**Homo sapiens IMMT (MICOS complex subunit MIC60) (entries 1 to 242 of 1210)**

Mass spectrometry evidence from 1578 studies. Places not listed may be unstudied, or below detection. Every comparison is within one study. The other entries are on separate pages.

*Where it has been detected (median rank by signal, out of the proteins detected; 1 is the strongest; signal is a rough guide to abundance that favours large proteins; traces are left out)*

proximal tubular epithelial cells | #36 of 6400 (1 study)
astrocytes (Homo sapiens with Human immunodeficiency virus 1 with Severe acute respiratory syndrome coronavirus 2) | #56 of 5600 (1 study)
Huh7 cells (Homo sapiens with MERS coronavirus) | #65 of 6900 (1 study)
astrocytes (Homo sapiens with Severe acute respiratory syndrome coronavirus 2) | #65 of 5600 (1 study)
RH36 cells | #57 of 4300 (1 study)
oocytes | #45 of 1900 (1 study)
right atrium | #75 of 5200 (2 studies, 51 to 99)
pericytes (Homo sapiens with Severe acute respiratory syndrome coronavirus 2) | #84 of 6500 (1 study)
HBLAK cells | #53 of 2400 (1 study)
urothelial tumor cells | #66 of 3700 (1 study)
N/TERT-1 keratinocytes | #90 of 6900 (1 study)
valve interstitial cells | #95 of 7600 (1 study)
pericytes (Homo sapiens with Human immunodeficiency virus 1 with Severe acute respiratory syndrome coronavirus 2) | #88 of 6500 (1 study)
NUGC-4 cells | #55 of 2300 (1 study)
urothelial tumoroids | #73 of 3800 (1 study)
A549 cells (Homo sapiens with Human adenovirus C serotype 5) | #91 of 5600 (1 study)
embryoid bodies | #100 of 7200 (1 study)
GSC456 glioblastoma stem cells | #110 of 7000 (1 study)
iPSC-derived cardioids | #86 of 4600 (1 study)
synovial membrane | #110 of 7000 (1 study)
RC-K8 cells | #110 of 7800 (1 study)
MCF7 and T47D cells | #110 of 7400 (1 study)
MKN45 cells | #64 of 2400 (1 study)
H1944 cells | #67 of 2700 (1 study)
osteosarcoma cells | #110 of 7100 (1 study)
myocardium | #71 of 2800 (1 study)
pericytes | #110 of 6500 (1 study)
pancreatic neuroendocrine neoplasm | #110 of 7000 (1 study)
left atrium | #99 of 5300 (1 study)
myospheres | #68 of 2500 (1 study)
MDA-MB-435 cells | #63 of 2000 (1 study)
SK-MEL-28 cells | #120 of 7000 (2 studies, 110 to 130)
iPSC-derived neural cells | #130 of 8300 (1 study)
Huh7 cells (Homo sapiens with SARS coronavirus) | #120 of 6500 (1 study)
renal proximal tubular epithelial cells | #130 of 7500 (1 study)
A549-hACE2 cells | #120 of 6700 (1 study)
acute myeloid leukemia cells | #98 of 4300 (1 study)
A549-hACE2 cells (Homo sapiens with Severe acute respiratory syndrome coronavirus 2) | #120 of 6700 (1 study)
skin-derived mast cells | #96 of 4100 (1 study)
renal proximal tubular epithelial cells (Homo sapiens with BK polyomavirus) | #130 of 7500 (1 study)
cancer cell lines | #130 of 6900 (2 studies, 100 to 150)
SW480 and SW620 cells | #92 of 3700 (1 study)
TEX cells | #130 of 6800 (1 study)
iPSC-derived neuronal cells | #140 of 7600 (1 study)
low-grade serous ovarian carcinoma cell lines | #120 of 5500 (1 study)
tumor | #120 of 6200 (1 study)
naive pluripotent stem cells | #100 of 4300 (1 study)
left atrial appendage | #76 of 2200 (1 study)
prefrontal cortex | #120 of 5000 (2 studies, 52 to 180)
RMG-1 cells | #83 of 2500 (1 study)
heart left ventricle | #93 of 3100 (5 studies, 63 to 180)
PLB-985 cells | #130 of 5900 (1 study)
VM-Cub-1 cells | #85 of 2400 (1 study)
bladder cancer cell lines | #120 of 4900 (1 study)
KM12L4a cells | #130 of 5600 (1 study)
1321N1 cells | #180 of 11000 (1 study)
Hep3B2.1-7 cells | #150 of 6600 (1 study)
HSMM-C3 cells | #120 of 4100 (1 study)
interventricular septum | #140 of 5400 (1 study)
ML-2 cells | #140 of 5800 (1 study)
soleus muscle | #130 of 4700 (2 studies, 110 to 140)
D283 Med cells | #190 of 9600 (1 study)
HaCaT cells (Homo sapiens with Human alphaherpesvirus 1) | #140 of 5800 (1 study)
urothelial cells (Homo sapiens with BK polyomavirus) | #170 of 7500 (1 study)
urothelial cells | #170 of 7500 (1 study)
ME-1 cells | #150 of 5800 (1 study)
differentiated neural progenitor cells | #150 of 5900 (1 study)
A549 cells (Homo sapiens with Simian adenovirus Y25 with Severe acute respiratory syndrome coronavirus 2) | #160 of 6400 (1 study)
SKM-1 cells | #150 of 6000 (1 study)
kidney tubular epithelial cells | #190 of 9200 (1 study)
esophageal epithelium | #99 of 2500 (1 study)
THP-1 macrophages (Homo sapiens with Vaccinia virus) | #170 of 7200 (1 study)
SW1710 cells | #100 of 2500 (1 study)
Huh7 cells (Homo sapiens with Severe acute respiratory syndrome coronavirus 2) | #160 of 5900 (2 studies, 150 to 170)
MM6 cells | #160 of 5900 (1 study)
UPMD2 cells | #120 of 3200 (1 study)
iPSC-derived cardiac cells | #170 of 6800 (1 study)
TT cells | #190 of 8100 (1 study)
bile duct | #140 of 4600 (1 study)
stem cell-derived cerebral organoids | #160 of 5600 (1 study)
iPSC-derived retinal pigment epithelium | #180 of 7600 (1 study)
pleura | #160 of 5500 (1 study)
UPMM3 cells | #120 of 3200 (1 study)
CHME3 cells | #130 of 3800 (1 study)
retinal pigment epithelium | #180 of 7100 (1 study)
entorhinal cortex | #150 of 4800 (1 study)
giant cell tumor of bone cells | #180 of 7000 (1 study)
RT-112 cells | #110 of 2600 (1 study)
293T cells (Homo sapiens with Severe acute respiratory syndrome coronavirus 2) | #190 of 7600 (1 study)
KBM-7 cells | #190 of 7500 (1 study)
UPMM2 cells | #120 of 3000 (1 study)
cerebral cortex | #160 of 5500 (5 studies, 130 to 370)
occipital artery | #140 of 4200 (1 study)
HFE145 cells | #110 of 2400 (1 study)
Mono-Mac-6 cells | #170 of 6000 (1 study)
luminal progenitor cells | #170 of 5800 (1 study)
fibroblasts (Homo sapiens with Human betaherpesvirus 5) | #190 of 6900 (1 study)
SU.86.86 cells | #200 of 7900 (1 study)
CA1 region of hippocampus | #160 of 5300 (1 study)
liver spheroids | #140 of 3700 (2 studies, 120 to 160)
SK-N-SH cells (Homo sapiens with Severe acute respiratory syndrome coronavirus 2) | #160 of 4600 (1 study)
SNU-C5 cells (Homo sapiens with Escherichia coli) | #220 of 9100 (1 study)
cultured cancer cells | #210 of 8300 (1 study)
SF188 cells | #120 of 2800 (1 study)
Ewing sarcoma cells | #200 of 7300 (1 study)
skeletal muscle myotubes | #140 of 3400 (2 studies, 100 to 170)
HLE-B3 cells | #160 of 4600 (1 study)
osteoblasts | #200 of 7100 (1 study)
Ewing sarcoma xenograft tumors (Homo sapiens with Mus musculus) | #180 of 5600 (1 study)
kidney tubules | #170 of 5000 (1 study)
mesangial cells | #200 of 6800 (1 study)
mammary xenograft tumor (Homo sapiens with Mus musculus) | #220 of 8100 (1 study)
LS1034 cells | #210 of 7900 (1 study)
perirhinal cortex | #170 of 4900 (1 study)
gastric cancer cell lines | #210 of 7500 (1 study)
U1 cells (Homo sapiens with Human immunodeficiency virus 1) | #190 of 6400 (1 study)
left ventricle myocardium | #130 of 2700 (3 studies, 120 to 130)
cortical organoids | #170 of 4800 (5 studies, 140 to 380)
craniopharyngioma | #150 of 3600 (1 study)
LS180 cells | #260 of 11000 (1 study)
SeAx cells | #150 of 3500 (1 study)
SK-N-SH cells | #140 of 3300 (1 study)
Caco-2 cells (Homo sapiens with Severe acute respiratory syndrome coronavirus 2) | #180 of 5100 (4 studies, 140 to 210)
KMS-34 cells | #170 of 4700 (1 study)
peripheral blood mononuclear cells | #190 of 5900 (5 studies, 92 to 660)
KG-1 cells | #190 of 6000 (1 study)
MD55A3 cells | #220 of 7700 (1 study)
WM239A cells | #210 of 7200 (1 study)
iris | #130 of 2800 (1 study)
kidney tubulointerstitium | #210 of 6800 (1 study)
cultured breast cell line | #210 of 6900 (1 study)
internal thoracic artery endothelial cells | #140 of 3000 (1 study)
OCI-AML2 cells | #200 of 6100 (1 study)
UT-7 cells | #200 of 5900 (1 study)
NCM460 cells | #96 of 1300 (1 study)
breast cell lines | #130 of 2300 (1 study)
SNU-423 cells | #210 of 6600 (1 study)
SNU-C5 cells | #240 of 8000 (1 study)
Expi293F cells | #150 of 3400 (1 study)
testis | #160 of 3900 (2 studies, 94 to 240)
granulosa cells | #170 of 4000 (4 studies, 120 to 650)
KYSE-270 cells | #240 of 8300 (1 study)
CD34+ hematopoietic stem/progenitor cells | #220 of 7000 (1 study)
NCI-H929 cells | #250 of 8500 (1 study)
OCI-Ly1 cells | #240 of 7900 (1 study)
iPSC-derived astrocytes (Homo sapiens with JC polyomavirus) | #240 of 7600 (1 study)
UM-UC-3 cells | #180 of 4100 (2 studies, 120 to 230)
T2 cells | #190 of 4700 (1 study)
SIG-M5 cells | #210 of 5800 (1 study)
RS4;11 cells | #210 of 5800 (1 study)
muscle-tendon tissue | #150 of 3000 (1 study)
MOLT-4 cells | #210 of 5600 (2 studies, 180 to 240)
fibroblasts (Homo sapiens with Murine respirovirus) | #240 of 7300 (1 study)
MRC-5 cells (Homo sapiens with Simian adenovirus Y25 with Severe acute respiratory syndrome coronavirus 2) | #220 of 5900 (1 study)
temporal cortex | #200 of 4800 (2 studies)
THP-1 cells (Homo sapiens with Semliki Forest virus) | #200 of 4900 (1 study)
left ventricle | #210 of 5000 (5 studies, 80 to 310)
SD-1 cells | #220 of 5700 (1 study)
TIG-3 cells | #240 of 6700 (1 study)
PL-21 cells | #220 of 5700 (1 study)
KCNR cells | #270 of 8700 (1 study)
glioblastoma tumor | #160 of 3100 (1 study)
ABC-1 cells | #170 of 3300 (1 study)
metastatic pancreatic ductal adenocarcinoma tumor | #250 of 7000 (1 study)
metastatic tumor | #140 of 2100 (1 study)
lymphoblastoid cells | #180 of 3600 (2 studies, 160 to 200)
adipocytes | #180 of 3700 (2 studies, 54 to 310)
SW480 cells | #240 of 6500 (9 studies, middle half 170 to 460)
HFFF-TERT fibroblasts (Homo sapiens with Human betaherpesvirus 5) | #250 of 7000 (2 studies, 120 to 380)
GP2d cells | #240 of 6200 (1 study)
HEL92.1.7 cells | #230 of 5800 (1 study)
JJN-3 cells | #280 of 8400 (1 study)
patient-derived tumoroids | #250 of 6600 (1 study)
OCI-AML5 cells | #230 of 5900 (1 study)
RERF-LC-KJ cells | #180 of 3300 (1 study)
AC16 cells (Homo sapiens with Severe acute respiratory syndrome coronavirus 2) | #200 of 4400 (1 study)
midbrain organoids | #200 of 4400 (2 studies, 150 to 260)
ovarian clear cell carcinoma cells | #240 of 6100 (1 study)
HCCLM3 cells | #240 of 5800 (1 study)
SK-N-SH cells (Homo sapiens with Japanese encephalitis virus) | #180 of 3200 (1 study)
BT12 cells | #150 of 2400 (1 study)
HFFF-TERT fibroblasts | #260 of 6900 (2 studies, 200 to 320)
SK-N-SH cells (Homo sapiens with West Nile virus) | #180 of 3200 (1 study)
KM12 cells | #230 of 5500 (2 studies, 74 to 390)
hippocampus | #200 of 4100 (4 studies, 100 to 440)
MDA-MB-468 cells | #240 of 5600 (5 studies, 210 to 280)
LNCaP AI cells | #260 of 6700 (1 study)
A549 cells (Homo sapiens with Influenza A virus) | #270 of 7100 (4 studies, 140 to 540)
patient-derived glioblastoma cells | #200 of 4100 (1 study)
skeletal muscle fibers | #150 of 2200 (7 studies, 74 to 180)
MEL202 R625G-DEG cells | #290 of 7900 (1 study)
right atrial appendage | #200 of 3900 (1 study)
temporal artery | #210 of 4200 (1 study)
bone marrow mesenchymal stem cells | #240 of 5500 (2 studies, 170 to 310)
DKFZ-BT66 cells | #250 of 5700 (1 study)
skin mast cells | #180 of 2900 (1 study)
iPSC-derived myoblasts | #250 of 5700 (1 study)
MCF7-TR cells | #120 of 1300 (1 study)
cerebellar cortex | #130 of 1500 (1 study)
HFFF-TERT fibroblasts (Homo sapiens with Vaccinia virus) | #280 of 6900 (2 studies, 200 to 350)
ovarian carcinoma | #220 of 4400 (1 study)
HK-2 cells (Homo sapiens with Severe acute respiratory syndrome coronavirus 2) | #220 of 4300 (1 study)
podocytes | #180 of 2900 (1 study)
peripheral blood AML blasts | #250 of 5500 (1 study)
SK-MEL-239 cells | #230 of 4700 (1 study)
EOL-1 cells | #260 of 5900 (1 study)
U937 cells | #250 of 5400 (6 studies, 95 to 2700)
C-28/I2 cells | #210 of 3800 (1 study)
MDA-MB-231-LM2 cells | #260 of 5600 (1 study)
A549 cells | #270 of 6200 (33 studies, middle half 150 to 480)
LNCaP cells | #270 of 6000 (7 studies, 140 to 1100)
adipose tissue mast cells | #190 of 3000 (1 study)
HCA2 fibroblasts | #160 of 2000 (1 study)
RKO cells | #250 of 5200 (9 studies, middle half 200 to 620)
fibroblasts (Homo sapiens with human cytomegalovirus) | #290 of 6600 (1 study)
bone marrow stromal stem cells | #220 of 3700 (1 study)
Calu-3 cells | #310 of 7400 (2 studies, 98 to 520)
peripheral blood leukemia cells | #270 of 5600 (3 studies, 240 to 270)
293T cells | #260 of 5400 (2 studies, 180 to 340)
Mast97 cells | #340 of 8700 (1 study)
MKL-1 cells (Homo sapiens with Merkel cell polyomavirus) | #230 of 3900 (1 study)
SK-N-BE(2) cells (Homo sapiens with Human alphaherpesvirus 3) | #270 of 5600 (1 study)
HMC3 cells | #330 of 8100 (2 studies, 120 to 540)
iPSC-derived podocytes | #210 of 3400 (1 study)
HepAD38 cells | #240 of 4400 (1 study)
prostate cancer organoids | #310 of 7100 (1 study)
451Lu cells | #230 of 4000 (1 study)
MAST109 cells | #350 of 8700 (1 study)
H4 cells | #270 of 5100 (1 study)
pancreatic duct-like organoids | #270 of 5200 (2 studies, 240 to 300)
HFFF2 cells (Homo sapiens with Human betaherpesvirus 5) | #310 of 6800 (1 study)
A549 cells (Homo sapiens with Severe acute respiratory syndrome coronavirus 2) | #240 of 4100 (4 studies, 190 to 620)
VCaP cells | #300 of 6300 (2 studies, 140 to 460)
adrenal gland | #300 of 6300 (3 studies, 240 to 400)
RPMI-8226 cells | #270 of 4900 (3 studies, 130 to 630)
induced neurons | #300 of 5900 (5 studies, 180 to 620)
low-grade serous ovarian cancer cells | #230 of 3400 (1 study)
RD cells (Homo sapiens with Enterovirus A71) | #200 of 2600 (1 study)
92-1 cells | #210 of 2900 (1 study)
brown adipocytes | #220 of 3100 (1 study)
Calu-3 cells (Homo sapiens with Severe acute respiratory syndrome coronavirus 2) | #340 of 7400 (4 studies, 120 to 640)
Flp-In T-REx 293 cells | #360 of 8300 (1 study)